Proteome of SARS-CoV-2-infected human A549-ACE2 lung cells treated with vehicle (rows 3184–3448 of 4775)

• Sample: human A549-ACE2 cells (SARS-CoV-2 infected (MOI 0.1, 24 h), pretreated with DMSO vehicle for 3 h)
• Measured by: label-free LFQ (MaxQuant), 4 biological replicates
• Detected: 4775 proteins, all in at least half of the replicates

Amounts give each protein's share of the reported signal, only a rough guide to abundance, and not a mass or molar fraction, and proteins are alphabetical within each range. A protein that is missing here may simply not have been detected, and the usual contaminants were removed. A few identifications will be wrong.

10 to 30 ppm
• AAMDC, Mth938 domain-containing protein
• AAR2, Protein AAR2 homolog
• AARS2, Alanine--tRNA ligase, mitochondrial
• ACSL4, Long-chain-fatty-acid--CoA ligase 4
• ADGRG1, Adhesion G-protein coupled receptor G1
• AGPAT5, 1-acyl-sn-glycerol-3-phosphate acyltransferase epsilon
• AK6, Adenylate kinase isoenzyme 6
• ALDH1L2, Mitochondrial 10-formyltetrahydrofolate dehydrogenase
• ALDH6A1, Methylmalonate-semialdehyde/malonate-semialdehyde dehydrogenase [acylating], mitochondrial
• ANK1, Ankyrin-1
• AP1S1, AP-1 complex subunit sigma-1A
• ARFGAP3, ADP-ribosylation factor GTPase-activating protein 3
• ARFIP2, Arfaptin-2
• ASF1A, Histone chaperone ASF1A
• ASPSCR1, Tether containing UBX domain for GLUT4
• ATG3, Ubiquitin-like-conjugating enzyme ATG3
• ATP5MJ, ATP synthase F(0) complex subunit j, mitochondrial
• ATP6AP1, V-type proton ATPase subunit S1
• BAD, Bcl2-associated agonist of cell death
• BCKDHA, 2-oxoisovalerate dehydrogenase subunit alpha, mitochondrial
• BCL10, B-cell lymphoma/leukemia 10
• BCL9L, B-cell CLL/lymphoma 9-like protein
• BLOC1S2, Biogenesis of lysosome-related organelles complex 1 subunit 2
• BOLA1, BolA-like protein 1
• BPHL, Serine hydrolase BPHL
• CALCOCO2, Calcium-binding and coiled-coil domain-containing protein 2
• CAMSAP2, Calmodulin-regulated spectrin-associated protein 2
• CASP7, Caspase-7
• CAV2, Caveolin-2
• CCDC9, Coiled-coil domain-containing protein 9
• CCDC97, Coiled-coil domain-containing protein 97
• CDC42EP4, Cdc42 effector protein 4
• CDK12, Cyclin-dependent kinase 12
• CDK5RAP1, Mitochondrial tRNA methylthiotransferase CDK5RAP1
• CHAMP1, Chromosome alignment-maintaining phosphoprotein 1
• CHD1, Chromodomain-helicase-DNA-binding protein 1
• CHD8, Chromodomain-helicase-DNA-binding protein 8
• CHURC1, Protein Churchill
• CIAO2A, Cytosolic iron-sulfur assembly component 2A
• CIAO2B, Cytosolic iron-sulfur assembly component 2B
• CMC2, COX assembly mitochondrial protein 2 homolog
• CNOT2, CCR4-NOT transcription complex subunit 2
• CNPY4, Protein canopy homolog 4
• COG4, Conserved oligomeric Golgi complex subunit 4
• COG5, Conserved oligomeric Golgi complex subunit 5
• COG6, Conserved oligomeric Golgi complex subunit 6
• COMMD2, COMM domain-containing protein 2
• COMMD5, COMM domain-containing protein 5
• COMMD7, COMM domain-containing protein 7
• COMTD1, Catechol O-methyltransferase domain-containing protein 1
• COX20, Cytochrome c oxidase assembly protein COX20, mitochondrial
• CPNE2, Copine-2
• CSTF2T, Cleavage stimulation factor subunit 2 tau variant
• CTCF, Transcriptional repressor CTCF
• CTPS2, CTP synthase 2
• CUSTOS, Protein CUSTOS
• CUTC, Copper homeostasis protein cutC homolog
• DCTN5, Dynactin subunit 5
• DDX51, ATP-dependent RNA helicase DDX51
• DDX55, ATP-dependent RNA helicase DDX55
• DIAPH2, Protein diaphanous homolog 2
• DMTN, Dematin
• DNAJB4, DnaJ homolog subfamily B member 4
• DNAJC5, DnaJ homolog subfamily C member 5
• DNPEP, Aspartyl aminopeptidase
• DNPH1, 5-hydroxymethyl-dUMP N-hydrolase
• DR1, Protein Dr1
• DRAP1, Dr1-associated corepressor
• EHMT1, Histone-lysine N-methyltransferase EHMT1
• EIF2B5, Translation initiation factor eIF2B subunit epsilon
• ELMO2, Engulfment and cell motility protein 2
• EMC4, ER membrane protein complex subunit 4
• EPS15, Epidermal growth factor receptor substrate 15
• ERAP1, Endoplasmic reticulum aminopeptidase 1
• ERI1, 3'-5' exoribonuclease 1
• EXOC1, Exocyst complex component 1
• EXOC5, Exocyst complex component 5
• FAM210A, Protein FAM210A
• FANCI, Fanconi anemia group I protein
• FAS, Tumor necrosis factor receptor superfamily member 6
• FMNL2, Formin-like protein 2
• FNBP4, Formin-binding protein 4
• FRG1, Protein FRG1
• FUNDC2, FUN14 domain-containing protein 2
• GATB, Glutamyl-tRNA(Gln) amidotransferase subunit B, mitochondrial
• GET4, Golgi to ER traffic protein 4 homolog
• GGA2, ADP-ribosylation factor-binding protein GGA2
• GLB1, Beta-galactosidase
• GMDS, GDP-mannose 4,6 dehydratase
• GNAI2, Guanine nucleotide-binding protein G(i) subunit alpha-2
• GNPAT, Dihydroxyacetone phosphate acyltransferase
• GOLM2, Protein GOLM2
• GRAMD1A, Protein Aster-A
• GSKIP, GSK3B-interacting protein
• GTF2B, Transcription initiation factor IIB
• HAVCR1, Hepatitis A virus cellular receptor 1
• HDGFL3, Hepatoma-derived growth factor-related protein 3
• HEATR5B, HEAT repeat-containing protein 5B
• HIBCH, 3-hydroxyisobutyryl-CoA hydrolase, mitochondrial
• HRAS, GTPase HRas
• HSD17B8, (3R)-3-hydroxyacyl-CoA dehydrogenase
• HTRA1, Serine protease HTRA1
• IBA57, Iron-sulfur cluster assembly factor IBA57, mitochondrial
• IFI35, Interferon-induced 35 kDa protein
• INTS14, Integrator complex subunit 14
• ITPRIP, Inositol 1,4,5-trisphosphate receptor-interacting protein
• IVD, Isovaleryl-CoA dehydrogenase, mitochondrial
• IVNS1ABP, Influenza virus NS1A-binding protein
• JMJD6, Bifunctional arginine demethylase and lysyl-hydroxylase JMJD6
• KANK2, KN motif and ankyrin repeat domain-containing protein 2
• KCMF1, E3 ubiquitin-protein ligase KCMF1
• KIF21A, Kinesin-like protein KIF21A
• KRI1, Protein KRI1 homolog
• KTI12, Protein KTI12 homolog
• KYAT3, Kynurenine--oxoglutarate transaminase 3
• LAGE3, EKC/KEOPS complex subunit LAGE3
• LIMCH1, LIM and calponin homology domains-containing protein 1
• LPGAT1, Acyl-CoA:lysophosphatidylglycerol acyltransferase 1
• LZTFL1, Leucine zipper transcription factor-like protein 1
• MAP2K3, Dual specificity mitogen-activated protein kinase kinase 3
• MAPRE3, Microtubule-associated protein RP/EB family member 3
• MBD2, Methyl-CpG-binding domain protein 2
• MCRIP1, Mapk-regulated corepressor-interacting protein 1
• MED1, Mediator of RNA polymerase II transcription subunit 1
• MIOS, GATOR2 complex protein MIOS
• MLKL, Mixed lineage kinase domain-like protein
• MMTAG2, Multiple myeloma tumor-associated protein 2
• MOB4, MOB-like protein phocein
• MPI, Mannose-6-phosphate isomerase
• MRM1, rRNA methyltransferase 1, mitochondrial
• MRM3, rRNA methyltransferase 3, mitochondrial
• MRPL55, Large ribosomal subunit protein mL55
• MRPS11, Small ribosomal subunit protein uS11m
• MRPS12, Small ribosomal subunit protein uS12m
• MRPS18A, Large ribosomal subunit protein mL66
• MSRA, Mitochondrial peptide methionine sulfoxide reductase
• MTA1, Metastasis-associated protein MTA1
• MYLK, Myosin light chain kinase, smooth muscle
• NADK2, NAD kinase 2, mitochondrial
• NARS2, Asparaginyl-tRNA synthetase
• NCBP2, Nuclear cap-binding protein subunit 2
• NCOA7, Nuclear receptor coactivator 7
• NDFIP1, NEDD4 family-interacting protein 1
• NDUFA12, NADH dehydrogenase [ubiquinone] 1 alpha subcomplex subunit 12
• NDUFAF3, NADH dehydrogenase [ubiquinone] 1 alpha subcomplex assembly factor 3
• NECAP2, Adaptin ear-binding coat-associated protein 2
• NFKBIB, NF-kappa-B inhibitor beta
• NIP7, 60S ribosome subunit biogenesis protein NIP7 homolog
• NMD3, 60S ribosomal export protein NMD3
• NOL3, Nucleolar protein 3
• NOP14, Nucleolar protein 14
• NOP9, Nucleolar protein 9
• NOPCHAP1, NOP protein chaperone 1
• NSMCE3, Non-structural maintenance of chromosomes element 3 homolog
• NT5C, 5'(3')-deoxyribonucleotidase, cytosolic type
• NT5E, 5'-nucleotidase
• NUDT3, Diphosphoinositol polyphosphate phosphohydrolase 1
• NUP43, Nucleoporin Nup43
• NUP58, Nucleoporin p58/p45
• ORMDL1/ORMDL2, ORM1-like protein 1
• OSBPL11, Oxysterol-binding protein-related protein 11
• OXSM, 3-oxoacyl-[acyl-carrier-protein] synthase, mitochondrial
• PCCA, Propionyl-CoA carboxylase alpha chain, mitochondrial
• PDZD8, PDZ domain-containing protein 8
• PEX11B, Peroxisomal membrane protein 11B
• PEX5, Peroxisomal targeting signal 1 receptor
• PHIP, PH-interacting protein
• PHKB, Phosphorylase b kinase regulatory subunit beta
• PHRF1, PHD and RING finger domain-containing protein 1
• PIK3R4, Phosphoinositide 3-kinase regulatory subunit 4
• PIP4K2B, Phosphatidylinositol 5-phosphate 4-kinase type-2 beta
• PIP4P1, Type 1 phosphatidylinositol 4,5-bisphosphate 4-phosphatase
• PKN2, Serine/threonine-protein kinase N2
• PLCG1, 1-phosphatidylinositol 4,5-bisphosphate phosphodiesterase gamma-1
• PLIN4, Perilipin-4
• POF1B, Protein POF1B
• POLE4, DNA polymerase epsilon subunit 4
• POLR2D, DNA-directed RNA polymerase II subunit RPB4
• PPIP5K2, Inositol hexakisphosphate and diphosphoinositol-pentakisphosphate kinase 2
• PPL, Periplakin
• PPP2R1B, Serine/threonine-protein phosphatase 2A 65 kDa regulatory subunit A beta isoform
• PRC1, Protein regulator of cytokinesis 1
• PRIM1, DNA primase small subunit
• PRKACB, cAMP-dependent protein kinase catalytic subunit beta
• PROCR, Endothelial protein C receptor
• PRP4K, Serine/threonine-protein kinase PRP4 homolog
• PTP4A1, Protein tyrosine phosphatase type IVA 1
• RABEP1, Rab GTPase-binding effector protein 1
• RABL3, Rab-like protein 3
• RBFOX2/RBFOX1, RNA binding protein fox-1 homolog 2
• RBM12B, RNA-binding protein 12B
• RBM19, Probable RNA-binding protein 19
• RDH13, Retinol dehydrogenase 13
• REPIN1, DNA-binding protein REPIN1
• RHOT2, Mitochondrial Rho GTPase 2
• RIMOC1, RAB7A-interacting MON1-CCZ1 complex subunit 1
• RIOK3, Serine/threonine-protein kinase RIO3
• RNF126, E3 ubiquitin-protein ligase RNF126
• RNF181, E3 ubiquitin-protein ligase RNF181
• RPF1, Ribosome production factor 1
• RPP38, Ribonuclease P protein subunit p38
• RRAGC/RRAGD, Ras-related GTP-binding protein C
• RTN4IP1, NAD(P)H oxidoreductase RTN4IP1, mitochondrial
• SLC1A4, Neutral amino acid transporter A
• SLC2A3/SLC2A14, Solute carrier family 2, facilitated glucose transporter member 3
• SLC30A1, Proton-coupled zinc antiporter SLC30A1
• SLC39A11, Zinc transporter ZIP11
• SLX9, Ribosome biogenesis protein SLX9 homolog
• SMARCD2, SWI/SNF-related matrix-associated actin-dependent regulator of chromatin subfamily D member 2
• SMC6, Structural maintenance of chromosomes protein 6
• SMG1, Serine/threonine-protein kinase SMG1
• SMG8, Nonsense-mediated mRNA decay factor SMG8
• SMG9, Nonsense-mediated mRNA decay factor SMG9
• SPC24, Kinetochore protein Spc24
• SRFBP1, Serum response factor-binding protein 1
• STK39, STE20/SPS1-related proline-alanine-rich protein kinase
• STX18, Syntaxin-18
• STX4, Syntaxin-4
• SUPT4H1, Transcription elongation factor SPT4
• SYNRG, Synergin gamma
• TAP1, Antigen peptide transporter 1
• TARS2, Threonine--tRNA ligase, mitochondrial
• TCEAL4, Transcription elongation factor A protein-like 4
• TCF25, Ribosome quality control complex subunit TCF25
• TCIRG1, V-type proton ATPase 116 kDa subunit a 3
• TERF2, Telomeric repeat-binding factor 2
• THEM6, Protein THEM6
• TIA1, Cytotoxic granule associated RNA binding protein TIA1
• TIMM23/TIMM23B, Mitochondrial import inner membrane translocase subunit Tim23
• TMEM192, Transmembrane protein 192
• TMEM263, Transmembrane protein 263
• TMEM41B, Transmembrane protein 41B
• TMEM59, Transmembrane protein 59
• TOE1, Target of EGR1 protein 1
• TOR4A, Torsin-4A
• TPP1, Tripeptidyl-peptidase 1
• TRAFD1, TRAF-type zinc finger domain-containing protein 1
• TRIM33, E3 ubiquitin-protein ligase TRIM33
• TRIP4, Activating signal cointegrator 1
• TSEN15, tRNA-splicing endonuclease subunit Sen15
• TUBB4A, Tubulin beta-4A chain
• TXLNG, Gamma-taxilin
• UBE2G1, Ubiquitin-conjugating enzyme E2 G1
• UBE2Q1, Ubiquitin-conjugating enzyme E2 Q1
• UBE2T, Ubiquitin-conjugating enzyme E2 T
• UBXN7, UBX domain-containing protein 7
• UEVLD, Ubiquitin-conjugating enzyme E2 variant 3
• UPF3B, Regulator of nonsense transcripts 3B
• URI1, Unconventional prefoldin RPB5 interactor 1
• USP19, Ubiquitin carboxyl-terminal hydrolase 19
• USP3, Ubiquitin carboxyl-terminal hydrolase 3
• UTP25, U3 small nucleolar RNA-associated protein 25 homolog
• VAMP7, Vesicle-associated membrane protein 7
• VARS2, Valine--tRNA ligase, mitochondrial
• VPS16, Vacuolar protein sorting-associated protein 16 homolog
• VWA8, von Willebrand factor A domain-containing protein 8
• WAC, WW domain-containing adapter protein with coiled-coil
• WDR82, WD repeat-containing protein 82
• XPC, DNA repair protein complementing XP-C cells
• YTHDC1, YTH domain-containing protein 1
• ZC2HC1A, Zinc finger C2HC domain-containing protein 1A
• ZC3H7A, Zinc finger CCCH domain-containing protein 7A
• ZC3HC1, Zinc finger C3HC-type protein 1
• ZDHHC5, Palmitoyltransferase ZDHHC5
• ZNHIT2, Zinc finger HIT domain-containing protein 2